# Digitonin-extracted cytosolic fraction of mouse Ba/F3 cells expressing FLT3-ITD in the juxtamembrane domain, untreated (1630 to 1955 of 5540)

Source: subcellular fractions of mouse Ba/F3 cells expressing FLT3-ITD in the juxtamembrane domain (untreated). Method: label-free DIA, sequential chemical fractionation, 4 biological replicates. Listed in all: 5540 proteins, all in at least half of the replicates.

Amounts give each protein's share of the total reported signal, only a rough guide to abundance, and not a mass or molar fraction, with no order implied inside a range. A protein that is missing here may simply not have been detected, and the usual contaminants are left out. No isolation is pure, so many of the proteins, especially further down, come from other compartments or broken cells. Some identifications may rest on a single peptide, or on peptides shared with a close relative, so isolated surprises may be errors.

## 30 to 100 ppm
3110082I17Rik; Abcf3 (ATP-binding cassette sub-family F member 3); Abhd14b (Putative protein-lysine deacylase ABHD14B): usual location: cytoplasm and nucleus; Acacb (Acetyl-CoA carboxylase 2): usual location: mitochondrion; Acss2 (Acetyl-coenzyme A synthetase, cytoplasmic): usual location: cytoplasm and cytosol; Actl6a (Actin-like protein 6A): usual location: nucleus; Adck2 (Uncharacterized aarF domain-containing protein kinase 2): usual location: mitochondrion and membrane; Akr1c13 (Aldo-keto reductase family 1 member C13); Aldh16a1 (Aldehyde dehydrogenase family 16 member A1); Alkbh5 (RNA demethylase ALKBH5): usual location: nucleus; Ankrd28 (Serine/threonine-protein phosphatase 6 regulatory ankyrin repeat subunit A): usual location: nucleus and nucleoplasm; Ankrd44 (Serine/threonine-protein phosphatase 6 regulatory ankyrin repeat subunit B); Ankrd54 (Ankyrin repeat domain-containing protein 54): usual location: nucleus and cytoplasm; Ap1m1 (AP-1 complex subunit mu-1): usual location: Golgi and cytoplasmic vesicle; Ap1s1 (AP-1 complex subunit sigma-1A): usual location: Golgi and cytoplasmic vesicle membrane; Ap2a1 (AP-2 complex subunit alpha-1): usual location: cell membrane and membrane; Apbb1ip (Amyloid beta A4 precursor protein-binding family B member 1-interacting protein): usual location: cell membrane and cell projection; Apobr (Apolipoprotein B receptor): usual location: cell membrane; Arf6 (ADP-ribosylation factor 6): usual location: cytoplasm and cytosol; Arhgap4; Armt1 (Damage-control phosphatase ARMT1); Ash2l (Set1/Ash2 histone methyltransferase complex subunit ASH2): usual location: nucleus; Atp6v0a1 (V-type proton ATPase 116 kDa subunit a 1): usual location: cytoplasmic vesicle and clathrin-coated vesicle membrane; Babam1 (BRISC and BRCA1-A complex member 1): usual location: cytoplasm and nucleus; Bpnt1 (3'(2'),5'-bisphosphate nucleotidase 1); C1qbp (Complement component 1 Q subcomponent-binding protein, mitochondrial): usual location: mitochondrion and nucleus; Ccdc85c (Coiled-coil domain-containing protein 85C): usual location: cell junction and tight junction; Cd47 (Leukocyte surface antigen CD47): usual location: cell membrane; Cda (Cytidine deaminase).
Cdc73 (Parafibromin): usual location: nucleus; Cherp (Calcium homeostasis endoplasmic reticulum protein): usual location: cytoplasm and perinuclear region; Ciao3 (Cytosolic iron-sulfur assembly component 3); Ciapin1 (Anamorsin): usual location: cytoplasm and nucleus; Clspn (Claspin): usual location: nucleus; Cmas (N-acylneuraminate cytidylyltransferase): usual location: nucleus; Cmtr1 (Cap-specific mRNA (nucleoside-2'-O-)-methyltransferase 1): usual location: nucleus; Cnn2 (Calponin-2); Cnot6l (CCR4-NOT transcription complex subunit 6-like): usual location: cytoplasm and nucleus; Cnot7 (CCR4-NOT transcription complex subunit 7): usual location: nucleus and cytoplasm; Cog6 (Conserved oligomeric Golgi complex subunit 6): usual location: Golgi; Cops6 (COP9 signalosome complex subunit 6): usual location: cytoplasm and nucleus; Cpsf4 (Cleavage and polyadenylation specificity factor subunit 4): usual location: nucleus; Crk (Adapter molecule crk): usual location: cytoplasm and cell membrane; Crtc2 (CREB-regulated transcription coactivator 2): usual location: cytoplasm and nucleus; Cryl1 (Lambda-crystallin homolog): usual location: cytoplasm; Cryz (Quinone oxidoreductase): usual location: cytoplasm; Ctbp2 (C-terminal-binding protein 2): usual location: nucleus and synapse; Ctc1 (CST complex subunit CTC1): usual location: nucleus and chromosome; Ctps2 (CTP synthase 2); Cul3 (Cullin-3): usual location: nucleus and Golgi; Cuta (Protein CutA); Cwf19l1 (CWF19-like protein 1); Cyb5r4 (Cytochrome b5 reductase 4): usual location: endoplasmic reticulum; Cyfip1 (Cytoplasmic FMR1-interacting protein 1): usual location: cytoplasm and perinuclear region; Dbr1 (Lariat debranching enzyme): usual location: nucleus; Dcaf8 (DDB1- and CUL4-associated factor 8): usual location: nucleus and cytoplasm; Ddx20 (Probable ATP-dependent RNA helicase DDX20): usual location: cytoplasm and nucleus; Ddx24 (ATP-dependent RNA helicase DDX24): usual location: cytoplasm and nucleus.
Ddx47 (Probable ATP-dependent RNA helicase DDX47): usual location: nucleus and nucleolus; Dglucy (D-glutamate cyclase, mitochondrial): usual location: mitochondrion; Dna2 (DNA replication ATP-dependent helicase/nuclease DNA2): usual location: nucleus and mitochondrion; Dnajc6 (Auxilin): usual location: cytoplasmic vesicle and clathrin-coated vesicle; Dok3 (Docking protein 3): usual location: cytoplasm and cell membrane; Dr1 (Protein Dr1): usual location: nucleus; Ecd (Protein ecdysoneless homolog): usual location: cytoplasm and nucleus; Edc3 (Enhancer of mRNA-decapping protein 3): usual location: cytoplasm and p-body; Efhd2 (EF-hand domain-containing protein D2): usual location: membrane raft; Eif4a2 (Eukaryotic initiation factor 4A-II); Eif4e2 (Eukaryotic translation initiation factor 4E type 2): usual location: cytoplasm and p-body; Elf1 (ETS-related transcription factor Elf-1): usual location: nucleus; Elp1 (Elongator complex protein 1): usual location: cytoplasm and nucleus; Eny2 (Transcription and mRNA export factor ENY2): usual location: nucleus and nucleoplasm; Erbin (Erbin): usual location: cell junction and hemidesmosome; Eri1 (3'-5' exoribonuclease 1): usual location: cytoplasm and nucleus; Esf1 (ESF1 homolog): usual location: nucleus and nucleolus; Esyt1 (Extended synaptotagmin-1): usual location: endoplasmic reticulum and cell membrane; Ets1 (Protein C-ets-1): usual location: nucleus and cytoplasm; Evi5l; Exoc4 (Exocyst complex component 4): usual location: midbody and midbody ring; Exosc5 (Exosome complex component RRP46): usual location: nucleus and nucleolus; Fam98c; Fntb (Protein farnesyltransferase subunit beta); Gcc2 (GRIP and coiled-coil domain-containing protein 2): usual location: cytoplasm and Golgi; Gclc (Glutamate--cysteine ligase catalytic subunit); Gda (Guanine deaminase); Gemin6 (Gem-associated protein 6): usual location: nucleus and nucleoplasm; Ggact (Gamma-glutamylaminecyclotransferase).
Gins4 (DNA replication complex GINS protein SLD5): usual location: nucleus and chromosome; Git2 (ARF GTPase-activating protein GIT2); Gmip (GEM-interacting protein); Gnpnat1 (Glucosamine 6-phosphate N-acetyltransferase): usual location: Golgi and endosome membrane; Gorasp2 (Golgi reassembly-stacking protein 2): usual location: Golgi and endoplasmic reticulum; Gpd1l (Glycerol-3-phosphate dehydrogenase 1-like protein): usual location: cytoplasm; Gpsm1 (G-protein-signaling modulator 1): usual location: cytoplasm and cytosol; Gpx4 (Phospholipid hydroperoxide glutathione peroxidase GPX4): usual location: mitochondrion and cytoplasm; Gss (Glutathione synthetase); Haus6; Hdac1 (Histone deacetylase 1): usual location: nucleus; Hdgf (Hepatoma-derived growth factor): usual location: nucleus and cytoplasm; Helb (DNA helicase B): usual location: nucleus and cytoplasm; Herc4 (Probable E3 ubiquitin-protein ligase HERC4): usual location: cytoplasm and cytosol; Hexa (Beta-hexosaminidase subunit alpha): usual location: lysosome; Hgh1 (Protein HGH1 homolog); Hip1 (Huntingtin-interacting protein 1): usual location: cytoplasm and nucleus; Hmgn5 (High mobility group nucleosome-binding domain-containing protein 5): usual location: nucleus; Hp1bp3 (Heterochromatin protein 1-binding protein 3): usual location: nucleus and chromosome; Hpf1 (Histone PARylation factor 1): usual location: chromosome and nucleus; Iap; Ikbkb (Inhibitor of nuclear factor kappa-B kinase subunit beta): usual location: cytoplasm and nucleus; Ilf2 (Interleukin enhancer-binding factor 2): usual location: nucleus and nucleolus; Imp3 (U3 small nucleolar ribonucleoprotein protein IMP3): usual location: nucleus and nucleolus; Inf2 (Inverted formin-2): usual location: cytoplasm and perinuclear region; Inpp4a (Inositol polyphosphate-4-phosphatase type I A): usual location: early endosome membrane and recycling endosome membrane; Ints7 (Integrator complex subunit 7): usual location: nucleus and chromosome; Ipo9 (Importin-9): usual location: cytoplasm and nucleus; Irf2bp1 (Interferon regulatory factor 2-binding protein 1): usual location: nucleus.
Itga2b (Integrin alpha-IIb): usual location: membrane; Ivns1abp (Influenza virus NS1A-binding protein homolog): usual location: cytoplasm and cytoskeleton; Jpt2 (Jupiter microtubule associated homolog 2): usual location: cytoplasm and nucleus; Kif1c (Kinesin-like protein KIF1C): usual location: cytoplasm and cytoskeleton; Kntc1 (Kinetochore-associated protein 1): usual location: cytoplasm and nucleus; Lage3 (EKC/KEOPS complex subunit Lage3): usual location: cytoplasm and nucleus; Lamtor1 (Ragulator complex protein LAMTOR1): usual location: lysosome and late endosome membrane; Lamtor2 (Ragulator complex protein LAMTOR2): usual location: late endosome membrane and lysosome; Lancl2 (LanC-like protein 2): usual location: nucleus and cytoplasm; Larp4 (La-related protein 4): usual location: cytoplasm and stress granule; Larp7 (La-related protein 7): usual location: nucleus and nucleoplasm; Las1l (Ribosomal biogenesis protein LAS1L): usual location: nucleus and nucleolus; Ldah (Lipid droplet-associated hydrolase): usual location: lipid droplet and endoplasmic reticulum; Lgals3bp (Galectin-3-binding protein): usual location: secreted and extracellular space; Lipe (Hormone-sensitive lipase): usual location: cell membrane and membrane; Lnpep (Leucyl-cystinyl aminopeptidase): usual location: cell membrane and endomembrane system; Lpxn (Leupaxin): usual location: cytoplasm and cell junction; Lrrc40 (Leucine-rich repeat-containing protein 40); Lsg1 (Large subunit GTPase 1 homolog): usual location: cytoplasm and endoplasmic reticulum; Lsm14a (Protein LSM14 homolog A): usual location: cytoplasm and p-body; Lsm7 (U6 snRNA-associated Sm-like protein LSm7): usual location: nucleus; Ltn1 (E3 ubiquitin-protein ligase listerin): usual location: cytoplasm and cytosol; Luc7l3 (Luc7-like protein 3): usual location: nucleus; Lyn (Tyrosine-protein kinase Lyn): usual location: cell membrane and nucleus; Mapkbp1 (Mitogen-activated protein kinase-binding protein 1): usual location: cytoplasm and nucleus; Mbnl3 (Muscleblind-like protein 3): usual location: nucleus and cytoplasm; Mcrip1 (Mapk-regulated corepressor-interacting protein 1): usual location: nucleus and cytoplasm; Mdn1; Med1 (Mediator of RNA polymerase II transcription subunit 1): usual location: nucleus.
Med9 (Mediator of RNA polymerase II transcription subunit 9): usual location: nucleus; Mier2 (Mesoderm induction early response protein 2): usual location: nucleus; Mlkl (Mixed lineage kinase domain-like protein): usual location: cytoplasm and cell membrane; Mphosph6 (M-phase phosphoprotein 6): usual location: nucleus and nucleolus; Mpst (3-mercaptopyruvate sulfurtransferase): usual location: cytoplasm and mitochondrion; Mrfap1 (MORF4 family-associated protein 1): usual location: nucleus and cytoplasm; Mta2 (Metastasis-associated protein MTA2): usual location: nucleus; Myl12a; Mylk (Myosin light chain kinase, smooth muscle): usual location: cytoplasm and cell projection; Myo1g (Unconventional myosin-Ig): usual location: cell membrane and cell projection; N6amt1; Naa35 (N-alpha-acetyltransferase 35, NatC auxiliary subunit): usual location: cytoplasm; Naa38 (N-alpha-acetyltransferase 38, NatC auxiliary subunit): usual location: cytoplasm and nucleus; Naa40 (N-alpha-acetyltransferase 40): usual location: cytoplasm and nucleus; Naglu; Ncf4 (Neutrophil cytosol factor 4): usual location: cytoplasm and cytosol; Nfatc2ip (NFATC2-interacting protein): usual location: nucleus and cytoplasm; Nfkb1 (Nuclear factor NF-kappa-B p105 subunit): usual location: cytoplasm and nucleus; Ngdn (Neuroguidin): usual location: nucleus and nucleolus; Nif3l1 (NIF3-like protein 1): usual location: cytoplasm and nucleus; Nifk (MKI67 FHA domain-interacting nucleolar phosphoprotein): usual location: nucleus and nucleolus; Nit1 (Deaminated glutathione amidase): usual location: mitochondrion and cytoplasm; Nol6 (Nucleolar protein 6): usual location: nucleus and nucleolus; Npepl1 (Probable aminopeptidase NPEPL1); Nt5dc1 (5'-nucleotidase domain-containing protein 1); Nubp1 (Cytosolic Fe-S cluster assembly factor NUBP1): usual location: cytoplasm and nucleus; Nudcd1 (NudC domain-containing protein 1): usual location: cytoplasm and nucleus; Nudt1 (Oxidized purine nucleoside triphosphate hydrolase): usual location: cytoplasm and nucleus; Nudt2 (Bis(5'-nucleosyl)-tetraphosphatase [asymmetrical]).
Nup133 (Nuclear pore complex protein Nup133): usual location: nucleus and nuclear pore complex; Nup205; Nxf1 (Nuclear RNA export factor 1): usual location: nucleus and nucleoplasm; Pacsin2 (Protein kinase C and casein kinase substrate in neurons protein 2): usual location: cytoplasm and cytoskeleton; Padi2 (Protein-arginine deiminase type-2): usual location: cytoplasm; Paf1 (RNA polymerase II-associated factor 1 homolog): usual location: nucleus; Pafah2 (Platelet-activating factor acetylhydrolase 2, cytoplasmic): usual location: cytoplasm and membrane; Papola (Poly(A) polymerase alpha): usual location: nucleus; Parn (Poly(A)-specific ribonuclease PARN): usual location: nucleus and cytoplasm; Parp2 (Poly [ADP-ribose] polymerase 2): usual location: nucleus and chromosome; Pcbd2 (Pterin-4-alpha-carbinolamine dehydratase 2); Pcid2 (PCI domain-containing protein 2): usual location: cytoplasm and nucleus; Pdcl (Phosducin-like protein): usual location: cell projection and cilium; Pdxdc1 (Pyridoxal-dependent decarboxylase domain-containing protein 1); Pecam1 (Platelet endothelial cell adhesion molecule): usual location: cell membrane and membrane raft; Pelo (Protein pelota homolog): usual location: cytoplasm; Pelp1 (Proline-, glutamic acid- and leucine-rich protein 1): usual location: nucleus and nucleolus; Pex6 (Peroxisomal ATPase PEX6): usual location: cytoplasm and cytosol; Phf5a (PHD finger-like domain-containing protein 5A): usual location: nucleus; Pi4ka (Phosphatidylinositol 4-kinase alpha): usual location: cytoplasm and cell membrane; Pik3cd (Phosphatidylinositol 4,5-bisphosphate 3-kinase catalytic subunit delta isoform): usual location: cytoplasm; Pkn1 (Serine/threonine-protein kinase N1): usual location: cytoplasm and nucleus; Plin3 (Perilipin-3): usual location: lipid droplet and endosome membrane; Plscr1 (Phospholipid scramblase 1): usual location: cell membrane and nucleus; Pml (Protein PML): usual location: nucleus and nucleoplasm; Pmpcb (Mitochondrial-processing peptidase subunit beta): usual location: mitochondrion; Pmvk (Phosphomevalonate kinase): usual location: cytoplasm and cytosol; Pnkp (Bifunctional polynucleotide phosphatase/kinase): usual location: nucleus; Poldip3 (Polymerase delta-interacting protein 3): usual location: nucleus and cytoplasm.
Polr1b (DNA-directed RNA polymerase I subunit RPA2): usual location: nucleus and nucleolus; Polr1d (DNA-directed RNA polymerases I and III subunit RPAC2): usual location: nucleus and nucleolus; Polr1e (DNA-directed RNA polymerase I subunit RPA49): usual location: nucleus and nucleolus; Polr2c (DNA-directed RNA polymerase II subunit RPB3): usual location: nucleus; Polr2d (DNA-directed RNA polymerase II subunit RPB4): usual location: nucleus; Polr2l (DNA-directed RNA polymerases I, II, and III subunit RPABC5): usual location: nucleus and nucleolus; Polr3k (DNA-directed RNA polymerase III subunit RPC10): usual location: nucleus; Ppfia1; Ppil4 (Peptidyl-prolyl cis-trans isomerase-like 4): usual location: nucleus; Ppp1r12c (Protein phosphatase 1 regulatory subunit 12C): usual location: cytoplasm and cytoskeleton; Ppp5c (Serine/threonine-protein phosphatase 5): usual location: nucleus and cytoplasm; Pqbp1 (Polyglutamine-binding protein 1): usual location: nucleus and cytoplasmic granule; Prcc; Prim2 (DNA primase large subunit); Prpf40a (Pre-mRNA-processing factor 40 homolog A): usual location: nucleus; Psme4 (Proteasome activator complex subunit 4): usual location: cytoplasm and cytosol; Pten (Phosphatidylinositol 3,4,5-trisphosphate 3-phosphatase and dual-specificity protein phosphatase PTEN): usual location: cytoplasm and nucleus; Pter (N-acetyltaurine hydrolase): usual location: cytoplasm and cytosol; Ptpn21 (Tyrosine-protein phosphatase non-receptor type 21): usual location: cytoplasm and cytoskeleton; Pus1 (Pseudouridylate synthase 1 homolog): usual location: nucleus and cytoplasm; Pym1 (Partner of Y14 and mago): usual location: cytoplasm and nucleus; R3hdm2 (R3H domain-containing protein 2): usual location: nucleus; Rab32 (Ras-related protein Rab-32): usual location: mitochondrion and cytoplasmic vesicle; Rab44 (Ras-related protein Rab-44): usual location: cell membrane; Rabepk (Rab9 effector protein with kelch motifs): usual location: cytoplasm and endosome membrane; Rabggta (Geranylgeranyl transferase type-2 subunit alpha); Rabif (Guanine nucleotide exchange factor MSS4); Rad50 (DNA repair protein RAD50): usual location: nucleus and chromosome; Rae1 (mRNA export factor): usual location: cytoplasm and nucleus.
Rassf1 (Ras association domain-containing protein 1): usual location: cytoplasm and cytoskeleton; Raver1 (Ribonucleoprotein PTB-binding 1): usual location: nucleus and cytoplasm; Rex1bd (Required for excision 1-B domain-containing protein); Ric8a (Chaperone Ric-8A): usual location: cytoplasm and cell cortex; Riok1 (Serine/threonine-protein kinase RIO1): usual location: cytoplasm and cytosol; Rmnd5a (E3 ubiquitin-protein ligase RMND5A): usual location: nucleus and nucleoplasm; Rpe (Ribulose-phosphate 3-epimerase); Rpl37 (Large ribosomal subunit protein eL37): usual location: cytoplasm; Rpp30 (Ribonuclease P protein subunit p30): usual location: nucleus and nucleolus; Rps27 (Small ribosomal subunit protein eS27): usual location: cytoplasm and nucleus; Rrp1 (Ribosomal RNA processing protein 1 homolog A): usual location: nucleus and nucleolus; Rsrc2 (Arginine/serine-rich coiled-coil protein 2); Rtfdc1; Sarnp (SAP domain-containing ribonucleoprotein): usual location: nucleus; Scfd2 (Sec1 family domain-containing protein 2); Scrn2 (Secernin-2); Scyl1 (N-terminal kinase-like protein): usual location: cytoplasm and cytoskeleton; Sdad1 (Protein SDA1 homolog): usual location: nucleus and nucleolus; Sdsl (Serine dehydratase-like); Sec14l2 (SEC14-like protein 2): usual location: cytoplasm and nucleus; Sep-11; Sf3a2 (Splicing factor 3A subunit 2): usual location: nucleus; Shoc2 (Leucine-rich repeat protein SHOC-2): usual location: cytoplasm and nucleus; Slc22a3 (Solute carrier family 22 member 3): usual location: cell membrane and apical cell membrane; Slc2a1 (Solute carrier family 2, facilitated glucose transporter member 1): usual location: cell membrane and photoreceptor inner segment; Slc2a3 (Solute carrier family 2, facilitated glucose transporter member 3): usual location: cell membrane and perikaryon; Slc9a3r1; Slk (STE20-like serine/threonine-protein kinase): usual location: cytoplasm; Smarca5 (SWI/SNF-related matrix-associated actin-dependent regulator of chromatin subfamily A member 5): usual location: nucleus and chromosome.
Smc1a (Structural maintenance of chromosomes protein 1A): usual location: nucleus and chromosome; Smchd1 (Structural maintenance of chromosomes flexible hinge domain-containing protein 1): usual location: chromosome; Sorbs1 (Sorbin and SH3 domain-containing protein 1): usual location: cell junction and adherens junction; Spata5; Srfbp1 (Serum response factor-binding protein 1): usual location: cytoplasm and perinuclear region; Sssca1; Stam2 (Signal transducing adapter molecule 2): usual location: cytoplasm and early endosome membrane; Stard7 (StAR-related lipid transfer protein 7, mitochondrial): usual location: mitochondrion; Supt5h (Transcription elongation factor SPT5): usual location: nucleus; Taf6l (TAF6-like RNA polymerase II p300/CBP-associated factor-associated factor 65 kDa subunit 6L): usual location: nucleus; Tbc1d15 (TBC1 domain family member 15): usual location: cytoplasm; Tbc1d5 (TBC1 domain family member 5): usual location: endosome membrane and cytoplasmic vesicle; Tcea1 (Transcription elongation factor A protein 1): usual location: nucleus; Tcof1 (Treacle protein): usual location: nucleus and nucleolus; Tdp2 (Tyrosyl-DNA phosphodiesterase 2): usual location: nucleus and pml body; Tes (Testin): usual location: cytoplasm and cell junction; Tgs1 (Trimethylguanosine synthase): usual location: cytoplasm and nucleus; Thoc3 (THO complex subunit 3): usual location: nucleus; Thoc5 (THO complex subunit 5 homolog): usual location: nucleus and cytoplasm; Thyn1 (Thymocyte nuclear protein 1): usual location: nucleus; Tigar (Fructose-2,6-bisphosphatase TIGAR): usual location: cytoplasm and nucleus; Timeless (Protein timeless homolog): usual location: nucleus and chromosome; Tjp2 (Tight junction protein 2): usual location: cell junction and adherens junction; Tmed9 (Transmembrane emp24 domain-containing protein 9): usual location: endoplasmic reticulum and Golgi; Tmod3 (Tropomodulin-3): usual location: cytoplasm and cytoskeleton; Tollip (Toll-interacting protein): usual location: cytoplasm and endosome; Top1 (DNA topoisomerase 1): usual location: nucleus and nucleolus; Tor1aip2; Tpp1 (Tripeptidyl-peptidase 1): usual location: lysosome and melanosome.
Trappc1 (Trafficking protein particle complex subunit 1): usual location: Golgi and endoplasmic reticulum; Trappc4 (Trafficking protein particle complex subunit 4): usual location: postsynaptic cell membrane and Golgi; Trim16 (Tripartite motif-containing protein 16): usual location: cytoplasm; Trim25 (E3 ubiquitin/ISG15 ligase TRIM25): usual location: cytoplasm and stress granule; Trim33 (E3 ubiquitin-protein ligase TRIM33): usual location: nucleus; Ttc27 (Tetratricopeptide repeat protein 27); Ttc5 (Tetratricopeptide repeat protein 5): usual location: nucleus and cytoplasm; Txnip (Thioredoxin-interacting protein): usual location: cytoplasm; Uap1 (UDP-N-acetylhexosamine pyrophosphorylase): usual location: cytoplasm and cytosol; Ube2h (Ubiquitin-conjugating enzyme E2 H); Ube2r2 (Ubiquitin-conjugating enzyme E2 R2); Ube3a (Ubiquitin-protein ligase E3A): usual location: cytoplasm and nucleus; Ubqln2 (Ubiquilin-2): usual location: cytoplasm and nucleus; Ubr5 (E3 ubiquitin-protein ligase UBR5): usual location: nucleus and cytoplasm; Usp15 (Ubiquitin carboxyl-terminal hydrolase 15): usual location: cytoplasm and nucleus; Usp34 (Ubiquitin carboxyl-terminal hydrolase 34); Vapb (Vesicle-associated membrane protein-associated protein B): usual location: endoplasmic reticulum; Vps33b (Vacuolar protein sorting-associated protein 33B): usual location: late endosome membrane and lysosome; Vps39 (Vam6/Vps39-like protein): usual location: cytoplasm and lysosome; Vta1 (Vacuolar protein sorting-associated protein VTA1 homolog): usual location: cytoplasm and endosome membrane; Washc2 (WASH complex subunit 2): usual location: early endosome membrane and cell membrane; Wdr12 (Ribosome biogenesis protein WDR12): usual location: nucleus and nucleolus; Wdr55 (WD repeat-containing protein 55): usual location: nucleus and nucleolus; Ybx3 (Y-box-binding protein 3): usual location: cytoplasm and nucleus; Ythdf3 (YTH domain-containing family protein 3): usual location: cytoplasm and cytosol; Zc3hav1 (Zinc finger CCCH-type antiviral protein 1): usual location: cytoplasm and nucleus; Zc3hc1 (Zinc finger C3HC-type protein 1): usual location: nucleus; Zeb1 (Zinc finger E-box-binding homeobox 1): usual location: nucleus; Zfp91 (E3 ubiquitin-protein ligase ZFP91): usual location: nucleus.
Znf330 (Zinc finger protein 330): usual location: nucleus and nucleolus; Znf593 (Zinc finger protein 593): usual location: nucleus and nucleolus; Znf609 (Zinc finger protein 609): usual location: nucleus; Znhit2 (Zinc finger HIT domain-containing protein 2); Zpr1 (Zinc finger protein ZPR1): usual location: nucleus and cytoplasm; Zyx (Zyxin): usual location: cytoplasm and cytoskeleton; Zzef1 (Zinc finger ZZ-type and EF-hand domain-containing protein 1).